## Mesocricetus auratus Tnc, Tenascin isoform X3

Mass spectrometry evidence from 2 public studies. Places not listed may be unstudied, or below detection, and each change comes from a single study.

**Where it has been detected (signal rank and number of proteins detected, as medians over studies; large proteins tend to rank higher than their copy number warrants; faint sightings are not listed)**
  BHK-21 cells | no. 590 of 7000 (1 study)
  inferior colliculus | no. 2700 of 5000 (1 study)

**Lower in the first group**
  4 °C cold exposure vs 37 °C — hamster BHK-21 fibroblast cells — 2.3x (n=4)